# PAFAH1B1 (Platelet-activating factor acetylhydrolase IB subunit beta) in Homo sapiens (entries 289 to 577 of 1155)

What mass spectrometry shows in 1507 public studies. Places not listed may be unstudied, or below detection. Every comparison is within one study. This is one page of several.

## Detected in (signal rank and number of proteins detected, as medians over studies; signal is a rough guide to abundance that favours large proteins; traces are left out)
bronchial epithelial cells	no. 740 of 4600 (2 studies, 700 to 790)
LM2 cells	no. 940 of 7400 (1 study)
SaOS-2 cells	no. 920 of 7000 (1 study)
Merkel cell carcinoma xenograft tumor (Homo sapiens with Mus musculus)	no. 1100 of 11000 (1 study)
SK-N-BE(2) cells	no. 900 of 6600 (2 studies, 750 to 1000)
mature monocyte-derived dendritic cells (Homo sapiens with human herpesvirus 1)	no. 680 of 3800 (1 study)
HGEK-16 gingival keratinocytes (Homo sapiens with Aggregatibacter aphrophilus with Aggregatibacter actinomycetemcomitans)	no. 640 of 3300 (1 study)
SK-N-SH cells (Homo sapiens with West Nile virus)	no. 630 of 3200 (1 study)
OVCAR-8 cells	no. 860 of 6000 (3 studies, 540 to 1000)
MDA-MB-231 cells	no. 720 of 4200 (39 studies, middle half 560 to 1100)
blood neutrophils	no. 660 of 3500 (10 studies, middle half 520 to 1100)
meibomian gland carcinoma cells	no. 690 of 3800 (1 study)
thymus	no. 620 of 3100 (1 study)
olfactory neuroepithelial cells	no. 610 of 2900 (1 study)
fibroblasts (Homo sapiens with human cytomegalovirus)	no. 910 of 6600 (1 study)
SUIT-2.028 cells	no. 470 of 1700 (1 study)
pancreatic tumor	no. 810 of 5100 (4 studies, 670 to 920)
sperm	no. 650 of 3300 (8 studies, middle half 380 to 970)
trophectoderm stem cells	no. 620 of 3000 (1 study)
retina	no. 720 of 4100 (2 studies, 610 to 830)
bone marrow reticulocytes	no. 470 of 1700 (1 study)
HT-1080 cells	no. 800 of 5000 (5 studies, 530 to 1300)
HGEK-16 gingival keratinocytes (Homo sapiens with Aggregatibacter actinomycetemcomitans)	no. 650 of 3300 (1 study)
skin fibroblasts	no. 720 of 4100 (9 studies, middle half 550 to 960)
SK-MEL-28 cells	no. 950 of 7000 (2 studies, 760 to 1100)
AML cells	no. 870 of 5800 (4 studies, 470 to 1600)
CD8+ CAR-T cells	no. 910 of 6400 (1 study)
SK-N-SH cells (Homo sapiens with Japanese encephalitis virus)	no. 640 of 3200 (1 study)
glioma stem cells	no. 960 of 7000 (3 studies, 690 to 1200)
iPSC-derived macrophages	no. 770 of 4500 (4 studies, 540 to 1200)
aortic smooth muscle cells	no. 830 of 5300 (1 study)
ocular surface	no. 460 of 1600 (1 study)
head and neck squamous cell carcinoma tumor	no. 1100 of 9200 (1 study)
liver metastasis	no. 960 of 7000 (1 study)
bone marrow mesenchymal stem cells	no. 850 of 5500 (2 studies, 630 to 1100)
SNU-423 cells	no. 930 of 6600 (1 study)
LNCaP cells	no. 890 of 6000 (7 studies, 590 to 1100)
stem cell-derived cerebral organoids	no. 860 of 5600 (1 study)
DKFZ-BT66 cells	no. 870 of 5700 (1 study)
naive B cells	no. 660 of 3300 (2 studies, 600 to 720)
right atrium	no. 840 of 5200 (2 studies, 720 to 960)
KBM-7 cells	no. 1000 of 7500 (1 study)
OCI-Ly1 cells	no. 1000 of 7900 (1 study)
paraganglioma	no. 680 of 3500 (1 study)
lymph node perfusate	no. 450 of 1500 (1 study)
pluripotent stem cells	no. 880 of 5600 (1 study)
stratum corneum	no. 690 of 3500 (1 study)
A549-ACE2 cells (Homo sapiens with Severe acute respiratory syndrome-related coronavirus)	no. 880 of 5700 (1 study)
SK-MEL-147 cells	no. 1000 of 8000 (1 study)
neutrophils	no. 650 of 3100 (4 studies, 460 to 800)
PNT1A cells	no. 850 of 5300 (1 study)
pheochromocytoma cells	no. 710 of 3600 (1 study)
HaCaT cells	no. 740 of 3900 (7 studies, 350 to 930)
1BR3-hTERT cells	no. 1000 of 7400 (1 study)
entorhinal cortex	no. 820 of 4800 (1 study)
hCMEC/D3 cells	no. 870 of 5500 (2 studies, 810 to 940)
Jurkat cells	no. 930 of 6200 (17 studies, middle half 750 to 1200)
jejunal enterocytes	no. 920 of 6200 (1 study)
iPSC-derived microglia	no. 820 of 4800 (4 studies, 540 to 1200)
myoblasts	no. 610 of 2700 (2 studies, 430 to 790)
SK-MEL-2 cells	no. 960 of 6600 (1 study)
brain microvascular endothelial cells	no. 830 of 4900 (5 studies, 520 to 950)
left ventricle myocardium	no. 620 of 2700 (2 studies, 490 to 760)
T-REx-293 cells	no. 1000 of 7100 (2 studies)
pancreatic tumor stroma	no. 520 of 1900 (1 study)
LPS141 cells	no. 970 of 6600 (1 study)
MOLT-16 cells	no. 690 of 3400 (1 study)
ovarian clear cell carcinoma cells	no. 930 of 6100 (1 study)
A2780 cells	no. 930 of 6100 (4 studies, 720 to 1400)
anus	no. 600 of 2600 (1 study)
Panc-1 cells	no. 890 of 5600 (8 studies, middle half 770 to 1100)
iPSC-derived astrocytes	no. 980 of 6800 (4 studies, 680 to 1600)
BT40 cells	no. 810 of 4600 (1 study)
mammary epithelial and breast cancer cell lines	no. 780 of 4300 (1 study)
glioblastoma	no. 700 of 3400 (8 studies, middle half 570 to 1100)
ALL-SIL cells	no. 690 of 3300 (1 study)
C-28/I2 cells	no. 740 of 3800 (1 study)
A549 cells (Homo sapiens with Severe acute respiratory syndrome coronavirus 2)	no. 770 of 4100 (4 studies, 350 to 940)
JHOC-5 cells	no. 1000 of 6900 (2 studies, 940 to 1000)
IMR-90 cells	no. 1000 of 7500 (1 study)
occipital cortex	no. 740 of 3800 (1 study)
upper respiratory tract swabs (Homo sapiens with Severe acute respiratory syndrome coronavirus 2)	no. 420 of 1200 (1 study)
HEK293 cells	no. 930 of 5900 (49 studies, middle half 830 to 1200)
Tig120 fibroblasts	no. 710 of 3500 (1 study)
Calu-3 cells (Homo sapiens with Severe acute respiratory syndrome coronavirus 2)	no. 1000 of 7400 (4 studies, 960 to 1500)
hepatic stellate cells	no. 980 of 6400 (1 study)
mitral valve	no. 660 of 3000 (1 study)
pancreatic islets	no. 830 of 4700 (3 studies, 360 to 1100)
DU145 cells	no. 960 of 6200 (2 studies, 690 to 1200)
adipocytes	no. 750 of 3700 (2 studies, 690 to 810)
meningioma	no. 490 of 1600 (2 studies, 360 to 620)
Flp-In 293 cells	no. 1100 of 7700 (1 study)
NT2-D1 cells	no. 860 of 4800 (1 study)
Hep3B2.1-7 cells	no. 1000 of 6600 (1 study)
cerebellar cortex	no. 480 of 1500 (1 study)
transplanted colon organoids	no. 840 of 4700 (1 study)
kidney cortex	no. 840 of 4600 (2 studies, 760 to 930)
Caki-2 cells	no. 570 of 2100 (2 studies, 490 to 640)
mobilized peripheral blood CD34+ cells	no. 1100 of 8300 (1 study)
NCI-H2030 cells	no. 930 of 5600 (2 studies, 840 to 1000)
fibroblasts (Homo sapiens with Human betaherpesvirus 5)	no. 1000 of 6900 (1 study)
T24 cells	no. 830 of 4400 (4 studies, 580 to 1100)
HEK293A cells	no. 830 of 4400 (1 study)
carotid atherosclerotic plaque	no. 690 of 3000 (2 studies, 620 to 760)
Flp-In T-REx 293 cells	no. 1100 of 8300 (1 study)
blood platelets	no. 640 of 2600 (4 studies, 480 to 720)
MEG-01 cells	no. 1100 of 7300 (2 studies, 890 to 1300)
N/TERT keratinocytes	no. 860 of 4700 (1 study)
HAP1 cells	no. 1100 of 7000 (12 studies, middle half 940 to 1200)
A431/CCKBR cells	no. 750 of 3500 (1 study)
embryonic stem cells	no. 1100 of 7100 (6 studies, 730 to 1700)
GAMG cells	no. 1100 of 7000 (2 studies, 930 to 1200)
LS174T cells	no. 870 of 4700 (2 studies, 750 to 990)
iPSC-derived endothelial cells	no. 1000 of 6700 (1 study)
colon goblet cells	no. 1000 of 6800 (1 study)
Ewing sarcoma cells	no. 1100 of 7300 (1 study)
SK-N-SH cells	no. 730 of 3300 (1 study)
left atrium	no. 930 of 5300 (1 study)
HCT116 cells	no. 930 of 5300 (33 studies, middle half 730 to 1200)
urinary bladder	no. 860 of 4600 (1 study)
SNU-C5 cells (Homo sapiens with Escherichia coli)	no. 1200 of 9100 (1 study)
hematopoietic stem cells	no. 750 of 3500 (1 study)
umbilical cord blood	no. 600 of 2200 (1 study)
muscle-tendon tissue	no. 700 of 3000 (1 study)
high-grade glioma	no. 750 of 3500 (2 studies, 610 to 890)
breast	no. 840 of 4200 (4 studies, 440 to 1100)
glioblastoma stem cells	no. 760 of 3400 (1 study)
epidermis	no. 590 of 2100 (4 studies, 460 to 710)
Huh7 cells (Homo sapiens with SARS coronavirus)	no. 1000 of 6500 (1 study)
HEK293T cells (Homo sapiens with Severe acute respiratory syndrome coronavirus 2)	no. 940 of 5200 (1 study)
SiHa cells (Homo sapiens with Human papillomavirus type 16)	no. 820 of 3900 (1 study)
infrarenal aorta	no. 630 of 2300 (1 study)
coronary artery endothelial cells	no. 810 of 3900 (4 studies, 400 to 1100)
leukemic stem/progenitor cells	no. 1200 of 7800 (1 study)
peripheral blood leukocytes	no. 830 of 4100 (1 study)
glomeruli	no. 810 of 3800 (2 studies, 710 to 900)
HPAF-II cells	no. 810 of 3800 (2 studies, 650 to 960)
soleus muscle	no. 890 of 4700 (2 studies, 760 to 1000)
MIA PaCa-2 cells	no. 930 of 5100 (13 studies, middle half 800 to 1200)
HLE-B3 cells	no. 890 of 4600 (1 study)
PC-3 cells	no. 1000 of 5800 (10 studies, middle half 810 to 1300)
adrenal gland	no. 1000 of 6300 (3 studies, 560 to 1200)
Ramos cells	no. 970 of 5500 (4 studies, 770 to 1100)
CD8+ T cell clones	no. 700 of 2800 (1 study)
exocrine pancreas	no. 1000 of 5800 (2 studies, 520 to 1500)
MV4-11 cells	no. 1000 of 6300 (6 studies, 660 to 1100)
SUP-T1 cells	no. 680 of 2700 (2 studies, 520 to 850)
AGS cells	no. 960 of 5300 (3 studies, 800 to 1000)
DLD-1 cells	no. 820 of 3800 (9 studies, middle half 800 to 990)
MKL-1 cells (Homo sapiens with Merkel cell polyomavirus)	no. 830 of 3900 (1 study)
22Rv1 cells	no. 950 of 5100 (8 studies, middle half 760 to 1000)
CD8+ T cells	no. 640 of 2400 (4 studies, 500 to 970)
bone marrow mesenchymal progenitor cells	no. 790 of 3500 (1 study)
heart left ventricle	no. 880 of 4300 (4 studies, 610 to 1600)
CHLA-266 cells	no. 710 of 2700 (1 study)
OECM-1 cells	no. 1100 of 6700 (1 study)
olfactory mucosa	no. 780 of 3300 (1 study)
JeKo-1 cells	no. 1000 of 5500 (1 study)
intervertebral disc	no. 510 of 1400 (1 study)
dental pulp	no. 400 of 870 (1 study)
UPMM2 cells	no. 740 of 3000 (1 study)
oral squamous cell carcinoma	no. 920 of 4600 (1 study)
RPTEC/TERT1 cells	no. 790 of 3300 (2 studies, 600 to 980)
carotid artery	no. 640 of 2200 (1 study)
iris	no. 720 of 2800 (1 study)
chronic lymphocytic leukemia cells	no. 850 of 3800 (3 studies, 600 to 1200)
MOLT-4 cells	no. 1000 of 5600 (2 studies, 620 to 1400)
RD cells	no. 1200 of 7700 (2 studies, 840 to 1600)
lymphoma cell lines	no. 1300 of 9100 (1 study)
SUM159PT cells	no. 1000 of 5600 (5 studies, 960 to 1400)
pancreatic tumor epithelium	no. 780 of 3200 (1 study)
RKO cells	no. 1000 of 5200 (9 studies, middle half 700 to 1500)
IMR-32 cells	no. 780 of 3200 (1 study)
SNU-C5 cells	no. 1200 of 8000 (1 study)
Huh7 cells	no. 1200 of 7000 (12 studies, middle half 790 to 1400)
kidney tubulointerstitium	no. 1200 of 6800 (1 study)
D283 Med cells	no. 1400 of 9600 (1 study)
PeTa cells	no. 850 of 3700 (1 study)
colon mucosa	no. 860 of 3700 (4 studies, 740 to 980)
astrocytes (Homo sapiens with Severe acute respiratory syndrome coronavirus 2)	no. 1100 of 5600 (1 study)
skeletal muscle organoids	no. 430 of 920 (1 study)
podocytes	no. 730 of 2700 (2 studies, 650 to 810)
ovary	no. 850 of 3600 (2 studies, 750 to 950)
tumor pericytes	no. 1100 of 5600 (1 study)
A549-ACE2 cells	no. 1100 of 5700 (3 studies, 860 to 1300)
liver microtissues	no. 520 of 1300 (1 study)
umbilical vein endothelial cells	no. 910 of 4100 (6 studies, 600 to 1300)
dermis	no. 710 of 2500 (2 studies, 560 to 870)
amygdala	no. 590 of 1700 (1 study)
OVSAHO cells	no. 1000 of 5000 (1 study)
pleura	no. 1100 of 5500 (1 study)
colorectal cancer organoids	no. 1100 of 6200 (3 studies, 1100 to 2100)
skin organoid epidermis	no. 1200 of 7100 (1 study)
temporal lobe	no. 890 of 3800 (1 study)
lung	no. 820 of 3200 (10 studies, middle half 680 to 1100)
monocyte-derived macrophages	no. 950 of 4300 (9 studies, middle half 740 to 1300)
HFF-1 cells	no. 990 of 4700 (4 studies, 750 to 1200)
BE(2)-C cells	no. 1100 of 5400 (2 studies)
CD4+ T cells	no. 1000 of 5200 (4 studies, 860 to 4200)
A549-ACE2 cells (Homo sapiens with Severe acute respiratory syndrome coronavirus 2)	no. 1100 of 5700 (3 studies, 910 to 1200)
DKFZ-BT40 cells	no. 1100 of 5600 (1 study)
NBL-S cells	no. 910 of 3900 (1 study)
HFE145 cells	no. 710 of 2400 (1 study)
iPSC-derived cardiomyocytes	no. 990 of 4600 (8 studies, middle half 680 to 1200)
NIH:OVCAR-3 cells	no. 1000 of 4900 (1 study)
heart	no. 950 of 4200 (3 studies, 620 to 980)
dermal interstitial fluid	no. 520 of 1300 (1 study)
cardiac fibroblasts	no. 830 of 3200 (2 studies, 540 to 1100)
LUHMES cells	no. 1000 of 4700 (2 studies, 760 to 1300)
dermal lymphatic endothelial cells	no. 1000 of 4600 (1 study)
trophoblast stem cells	no. 1100 of 5200 (2 studies, 840 to 1300)
differentiated SH-SY5Y cells	no. 540 of 1300 (1 study)
HEK293T cells	no. 1100 of 5300 (46 studies, middle half 790 to 1400)
451Lu cells	no. 930 of 4000 (1 study)
aortic valve	no. 920 of 3800 (1 study)
HMy2.C1R cells	no. 1300 of 7700 (1 study)
MelJuSo cells	no. 1100 of 5000 (2 studies, 850 to 1300)
blood	no. 680 of 2100 (2 studies, 390 to 960)
HFFF-TERT fibroblasts (Homo sapiens with human cytomegalovirus)	no. 1100 of 5800 (1 study)
WPMY-1 cells	no. 820 of 3100 (1 study)
epidermal keratinocytes	no. 810 of 2900 (3 studies, 490 to 2100)
temporal artery	no. 970 of 4200 (1 study)
fibroblastic foci	no. 780 of 2700 (1 study)
SGBS preadipocytes	no. 760 of 2600 (1 study)
patient-derived glioblastoma cells	no. 960 of 4100 (1 study)
bone marrow leukemic blasts	no. 700 of 2200 (1 study)
synovial fibroblasts	no. 1200 of 6000 (1 study)
skin	no. 740 of 2400 (12 studies, middle half 520 to 1000)
TEX cells	no. 1200 of 6800 (1 study)
THP-1 cells (Homo sapiens with Semliki Forest virus)	no. 1100 of 4900 (1 study)
pericytes	no. 1200 of 6500 (1 study)
MOLM-13 cells	no. 1000 of 4800 (4 studies, 820 to 1400)
enteroids	no. 1200 of 6300 (1 study)
Huh1 cells	no. 1200 of 5900 (2 studies, 870 to 1500)
TIG-3 cells	no. 1200 of 6700 (1 study)
SKOV3-IP1 cells	no. 1200 of 6300 (1 study)
jejunal mucosa	no. 1200 of 6400 (1 study)
jejunal enteroids	no. 1200 of 6700 (1 study)
OMM2.5 cells	no. 880 of 3400 (1 study)
3D bone model	no. 880 of 3300 (1 study)
femoral artery	no. 920 of 3600 (1 study)
rectal cancer	no. 970 of 4000 (1 study)
JJN-3 cells	no. 1400 of 8400 (1 study)
HEL cells	no. 1100 of 5500 (1 study)
astrocytes (Homo sapiens with Human immunodeficiency virus 1 with Severe acute respiratory syndrome coronavirus 2)	no. 1200 of 5600 (1 study)
LN-229 cells	no. 820 of 2900 (1 study)
Calu-3 cells	no. 1300 of 7400 (2 studies, 1200 to 1500)
iPSC-derived cardiomyocyte differentiation culture	no. 1000 of 4400 (1 study)
lung tumor	no. 1100 of 4700 (5 studies, 540 to 1600)
SNU-387 cells	no. 1200 of 6300 (2 studies, 930 to 1600)
foreskin fibroblasts	no. 860 of 3000 (3 studies, 700 to 1000)
OVCAR-3 cells	no. 1500 of 8700 (2 studies, 1100 to 1800)
RC-K8 cells	no. 1400 of 7800 (1 study)
subcutaneous adipose tissue	no. 870 of 3100 (4 studies, 480 to 1200)
right ventricle myocardium	no. 810 of 2600 (1 study)
NP/inner annulus fibrosus	no. 500 of 990 (1 study)
Caki-1 cells	no. 910 of 3400 (1 study)
Huh7 cells (Homo sapiens with MERS coronavirus)	no. 1300 of 6900 (1 study)
Huh7 cells (Homo sapiens with Severe acute respiratory syndrome coronavirus 2)	no. 1200 of 5900 (2 studies, 1200 to 1300)
OCI-AML2 cells	no. 1100 of 5200 (2 studies, 850 to 1400)
HCC1937 cells	no. 1000 of 4100 (1 study)
cartilage chondrocytes	no. 880 of 3100 (1 study)
SW48 cells	no. 920 of 3400 (1 study)
CD3+ T cells	no. 880 of 3100 (1 study)
mural thrombus	no. 660 of 1700 (1 study)
iPS cells	no. 990 of 3800 (4 studies, 820 to 1000)
SK-OV-3 cells	no. 1100 of 4400 (4 studies, 770 to 2400)
HPDE cells	no. 800 of 2500 (1 study)
MCF10A cells	no. 1100 of 4500 (10 studies, middle half 880 to 1200)
visceral adipose tissue	no. 760 of 2300 (3 studies, 470 to 900)
HCA2 fibroblasts	no. 710 of 2000 (1 study)
UMRC-2 cells	no. 780 of 2400 (1 study)
conventional CD4+ T cells	no. 870 of 3000 (1 study)
K562 cells	no. 1200 of 5900 (23 studies, middle half 950 to 1400)
BT-474 cells	no. 1200 of 5800 (4 studies, 570 to 1400)
iPSC-derived podocytes	no. 940 of 3400 (1 study)
occipital artery	no. 1000 of 4200 (1 study)
bone marrow stromal cells	no. 850 of 2800 (2 studies, 570 to 1100)
cerebral thrombus	no. 370 of 530 (1 study)
regulatory T cells	no. 900 of 3100 (1 study)
monocyte-derived dendritic cells	no. 740 of 2100 (1 study)
acute myeloid leukemia cells	no. 1100 of 4300 (1 study)
NCH82 cells	no. 820 of 2600 (1 study)
urothelial tumoroids	no. 1000 of 3800 (1 study)
intrahepatic cholangiocarcinoma cell lines	no. 840 of 2700 (1 study)
SET-2 cells	no. 1200 of 5900 (1 study)
HFE cells	no. 660 of 1700 (1 study)
colon	no. 1100 of 4300 (8 studies, middle half 970 to 1200)
myocardium	no. 860 of 2800 (1 study)